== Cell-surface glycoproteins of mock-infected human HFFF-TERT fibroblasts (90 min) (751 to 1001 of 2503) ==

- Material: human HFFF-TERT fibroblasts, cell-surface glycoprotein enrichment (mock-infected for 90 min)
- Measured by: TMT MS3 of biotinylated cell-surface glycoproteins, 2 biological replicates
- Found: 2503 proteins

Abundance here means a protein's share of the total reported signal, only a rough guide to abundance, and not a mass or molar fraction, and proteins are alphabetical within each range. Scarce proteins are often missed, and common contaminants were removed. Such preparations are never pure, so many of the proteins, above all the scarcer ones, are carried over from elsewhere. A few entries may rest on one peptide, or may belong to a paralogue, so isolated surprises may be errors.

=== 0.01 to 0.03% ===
symbol,protein name
ACAA2,"3-ketoacyl-CoA thiolase, mitochondrial"
ACVR1B,Activin receptor type-1B
ADAMTS1,A disintegrin and metalloproteinase with thrombospondin motifs 1
ADCY5,Adenylate cyclase type 5
ADCY6,Adenylate cyclase type 6
AMY1A,Alpha-amylase 1
ANXA11,Annexin A11
AP3B1,AP-3 complex subunit beta-1
APCDD1,Protein APCDD1
APMAP,Adipocyte plasma membrane-associated protein
ARGLU1,Arginine and glutamate-rich protein 1
ATL3,Atlastin-3
ATP11B,Phospholipid-transporting ATPase IF
ATP6V1A,V-type proton ATPase catalytic subunit A
BCAP31,B-cell receptor-associated protein 31
BTN3A2,Butyrophilin subfamily 3 member A2
C3orf18,Uncharacterized protein C3orf18
CANX,Calnexin
CAST,Calpastatin
CCN2,CCN family member 2
CD36,Platelet glycoprotein 4
CDK5RAP3,CDK5 regulatory subunit-associated protein 3
CLEC1A,C-type lectin domain family 1 member A
CLIC4,Chloride intracellular channel protein 4
CNN3,Calponin-3
CNNM2,Metal transporter CNNM2
CNTNAP1,Contactin-associated protein 1
COL12A1,Collagen alpha-1(XII) chain
COL14A1,Collagen alpha-1(XIV) chain
COL4A2,Collagen alpha-2(IV) chain
COPB2,Coatomer subunit beta'
CRMP1,Dihydropyrimidinase-related protein 1
CRTAP,Cartilage-associated protein
CS,"Citrate synthase, mitochondrial"
CSTB,Cystatin-B
CTNNB1,Catenin beta-1
CTSD,Cathepsin D
DARS1,"Aspartate--tRNA ligase, cytoplasmic"
DENR,Density-regulated protein
DIP2B,Disco-interacting protein 2 homolog B
DNAH8,Dynein axonemal heavy chain 8
DYNC1LI1,Cytoplasmic dynein 1 light intermediate chain 1
DYSF,Dysferlin
EFEMP1,EGF-containing fibulin-like extracellular matrix protein 1
EIF3A,Eukaryotic translation initiation factor 3 subunit A
EIF3E,Eukaryotic translation initiation factor 3 subunit E
EIF4A1,Eukaryotic initiation factor 4A-I
EIF4A2,Eukaryotic initiation factor 4A-II
EMCN,Endomucin
ENTPD1,Ectonucleoside triphosphate diphosphohydrolase 1
EPPK1,Epiplakin
EREG,Proepiregulin
ESD,S-formylglutathione hydrolase
F10,Coagulation factor X
FAM234B,Protein FAM234B
FARSB,Phenylalanine--tRNA ligase beta subunit
FBLN5,Fibulin-5
FCGRT,IgG receptor FcRn large subunit p51
FDFT1,Squalene synthase
FDPS,Farnesyl pyrophosphate synthase
FEN1,Flap endonuclease 1
GALNT2,Polypeptide N-acetylgalactosaminyltransferase 2
GATD3,"Glutamine amidotransferase-like class 1 domain-containing protein 3, mitochondrial"
GDI1,Rab GDP dissociation inhibitor alpha
GNAO1,Guanine nucleotide-binding protein G(o) subunit alpha
GSTP1,Glutathione S-transferase P
HFE,Hereditary hemochromatosis protein
HINT1,Adenosine 5'-monophosphoramidase HINT1
HK1,Hexokinase-1
HM13,Signal peptide peptidase
HMCN1,Hemicentin-1
HPCAL1,Hippocalcin-like protein 1
HSPA1B,Heat shock 70 kDa protein 1B
IGFBP3,Insulin-like growth factor-binding protein 3
IL17RC,Interleukin-17 receptor C
IL3RA,Interleukin-3 receptor subunit alpha
INF2,Inverted formin-2
ISG15,Ubiquitin-like protein ISG15
LAMC1,Laminin subunit gamma-1
LAMP2,Lysosome-associated membrane glycoprotein 2
LARP1B,La-related protein 1B
LIMA1,LIM domain and actin-binding protein 1
LLGL1,Lethal(2) giant larvae protein homolog 1
LMAN2,Vesicular integral-membrane protein VIP36
LRFN4,Leucine-rich repeat and fibronectin type-III domain-containing protein 4
LRRC59,Leucine-rich repeat-containing protein 59
LY75,Lymphocyte antigen 75
LYPD3,Ly6/PLAUR domain-containing protein 3
MEGF6,Multiple epidermal growth factor-like domains protein 6
MERTK,Tyrosine-protein kinase Mer
MFSD4B,Sodium-dependent glucose transporter 1
MGAT1,"Alpha-1,3-mannosyl-glycoprotein 2-beta-N-acetylglucosaminyltransferase"
MYH11,Myosin-11
MYL6,Myosin light polypeptide 6
NAA15,"N-alpha-acetyltransferase 15, NatA auxiliary subunit"
NAGPA,N-acetylglucosamine-1-phosphodiester alpha-N-acetylglucosaminidase
NAPA,Alpha-soluble NSF attachment protein
NCKAP1,Nck-associated protein 1
NEFH,Neurofilament heavy polypeptide
NME2,Nucleoside diphosphate kinase B
NPM1,Nucleophosmin
NSF,Vesicle-fusing ATPase
OSBP,Oxysterol-binding protein 1
P3H1,Prolyl 3-hydroxylase 1
PCBP4,Poly(rC)-binding protein 4
PCDHB14,Protocadherin beta-14
PCDHGA4,Protocadherin gamma-A4
PCDHGB5,Protocadherin gamma-B5
PCYOX1,Prenylcysteine oxidase 1
PDE8A,"High affinity cAMP-specific and IBMX-insensitive 3',5'-cyclic phosphodiesterase 8A"
PFKM,"ATP-dependent 6-phosphofructokinase, muscle type"
PKLR,Pyruvate kinase PKLR
PKP1,Plakophilin-1
PLOD3,Multifunctional procollagen lysine hydroxylase and glycosyltransferase LH3
PLP2,Proteolipid protein 2
PLPP1,Phospholipid phosphatase 1
PLVAP,Plasmalemma vesicle-associated protein
PLXNB1,Plexin-B1
POSTN,Periostin
PRKCG,Protein kinase C gamma type
PSAP,Prosaposin
PSMD12,26S proteasome non-ATPase regulatory subunit 12
PSMD6,26S proteasome non-ATPase regulatory subunit 6
PSME2,Proteasome activator complex subunit 2
PTGS1,Prostaglandin G/H synthase 1
QSOX1,Sulfhydryl oxidase 1
QSOX2,Sulfhydryl oxidase 2
RAB35,Ras-related protein Rab-35
RANBP1,Ran-specific GTPase-activating protein
RAP1GDS1,Rap1 GTPase-GDP dissociation stimulator 1
RCC2,Protein RCC2
RND3,Rho-related GTP-binding protein RhoE
RNF150,RING finger protein 150
RO60,RNA-binding protein RO60
RPLP0,Large ribosomal subunit protein uL10
S100A9,Protein S100-A9
S1PR2,Sphingosine 1-phosphate receptor 2
SEC22B,Vesicle-trafficking protein SEC22b
SEMA4C,Semaphorin-4C
SERINC5,Serine incorporator 5
SFXN3,Sideroflexin-3
SLC12A9,Solute carrier family 12 member 9
SLC43A1,Large neutral amino acids transporter small subunit 3
SLC44A1,Choline transporter-like protein 1
SLC7A2,Cationic amino acid transporter 2
SND1,Staphylococcal nuclease domain-containing protein 1
SPPL2A,Signal peptide peptidase-like 2A
STING1,Stimulator of interferon genes protein
SURF4,Surfeit locus protein 4
TGFBR3,Transforming growth factor beta receptor type 3
TMEM117,Transmembrane protein 117
TMEM248,Transmembrane protein 248
TMEM26,Transmembrane protein 26
TMEM51,Transmembrane protein 51
TMEM63B,Mechanosensitive cation channel TMEM63B
TMOD2,Tropomodulin-2
TPM1,Tropomyosin alpha-1 chain
TPP2,Tripeptidyl-peptidase 2
TPRA1,Transmembrane protein adipocyte-associated 1
TPT1,Translationally-controlled tumor protein
TRPM4,Transient receptor potential cation channel subfamily M member 4
TSPO,Translocator protein
TXNDC15,Thioredoxin domain-containing protein 15
UBA6,Ubiquitin-like modifier-activating enzyme 6
UQCRC2,"Cytochrome b-c1 complex subunit 2, mitochondrial"
USP5,Ubiquitin carboxyl-terminal hydrolase 5
UTRN,Utrophin
VAMP5,Vesicle-associated membrane protein 5
VAT1,Synaptic vesicle membrane protein VAT-1 homolog
VKORC1,Vitamin K epoxide reductase complex subunit 1
VSIG10,V-set and immunoglobulin domain-containing protein 10
WARS1,"Tryptophan--tRNA ligase, cytoplasmic"
WNT5B,Protein Wnt-5b
XRCC5,X-ray repair cross-complementing protein 5
YARS1,"Tyrosine--tRNA ligase, cytoplasmic"

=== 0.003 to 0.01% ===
symbol,description
AEBP1,Adipocyte enhancer-binding protein 1
AHCY,Adenosylhomocysteinase
ALDH5A1,"Succinate-semialdehyde dehydrogenase, mitochondrial"
ATG9A,Autophagy-related protein 9A
BACE2,Beta-secretase 2
BASP1,Brain acid soluble protein 1
BLMH,Bleomycin hydrolase
CCT4,T-complex protein 1 subunit delta
CDIPT,CDP-diacylglycerol--inositol 3-phosphatidyltransferase
CKAP5,Cytoskeleton-associated protein 5
CLSTN1,Calsyntenin-1
CPPED1,Serine/threonine-protein phosphatase CPPED1
CYRIB,CYFIP-related Rac1 interactor B
ECSCR,Endothelial cell-specific chemotaxis regulator
EDNRA,Endothelin-1 receptor
EFNB3,Ephrin-B3
EIF3L,Eukaryotic translation initiation factor 3 subunit L
EIF4A3,Eukaryotic initiation factor 4A-III
EIF4B,Eukaryotic translation initiation factor 4B
EIF5,Eukaryotic translation initiation factor 5
ERGIC1,Endoplasmic reticulum-Golgi intermediate compartment protein 1
FARP1,"FERM, ARHGEF and pleckstrin domain-containing protein 1"
FHL2,Four and a half LIM domains protein 2
FST,Follistatin
FZD4,Frizzled-4
FZD5,Frizzled-5
GGH,Gamma-glutamyl hydrolase
GLUD1,"Glutamate dehydrogenase 1, mitochondrial"
GOLM1,Golgi membrane protein 1
GOLM2,Protein GOLM2
H4C1,Histone H4
HDLBP,Vigilin
IDH1,Isocitrate dehydrogenase [NADP] cytoplasmic
KHSRP,Far upstream element-binding protein 2
KPNA2,Importin subunit alpha-1
MYADM,Myeloid-associated differentiation marker
MYO15A,Unconventional myosin-XV
PACC1,Proton-activated chloride channel
PAG1,Phosphoprotein associated with glycosphingolipid-enriched microdomains 1
PARK7,Parkinson disease protein 7
PLD3,5'-3' exonuclease PLD3
PPM1G,Protein phosphatase 1G
PPP2R1B,Serine/threonine-protein phosphatase 2A 65 kDa regulatory subunit A beta isoform
PPP2R2A,Serine/threonine-protein phosphatase 2A 55 kDa regulatory subunit B alpha isoform
PSME1,Proteasome activator complex subunit 1
PYGL,"Glycogen phosphorylase, liver form"
RAB15,Ras-related protein Rab-15
RAB23,Ras-related protein Rab-23
RASA3,Ras GTPase-activating protein 3
RGMB,Repulsive guidance molecule B
RPS5,Small ribosomal subunit protein uS7
SACS,Sacsin
SAE1,SUMO-activating enzyme subunit 1
SEC63,Translocation protein SEC63 homolog
SEMA4B,Semaphorin-4B
SEPTIN11,Septin-11
SEPTIN7,Septin-7
SERINC1,Serine incorporator 1
SLC1A3,Excitatory amino acid transporter 1
SLC24A3,Sodium/potassium/calcium exchanger 3
SLC39A8,Metal cation symporter ZIP8
SLC43A2,Large neutral amino acids transporter small subunit 4
SLK,STE20-like serine/threonine-protein kinase
SNX9,Sorting nexin-9
SWAP70,Switch-associated protein 70
TBC1D10A,TBC1 domain family member 10A
TIMP3,Metalloproteinase inhibitor 3
TMEM67,Meckelin
TNFRSF10A,Tumor necrosis factor receptor superfamily member 10A
TPI1,Triosephosphate isomerase
TRPV2,Transient receptor potential cation channel subfamily V member 2
TYRO3,Tyrosine-protein kinase receptor TYRO3
UBA2,SUMO-activating enzyme subunit 2
UBE2L3,Ubiquitin-conjugating enzyme E2 L3
UNC45A,Protein unc-45 homolog A
USP24,Ubiquitin carboxyl-terminal hydrolase 24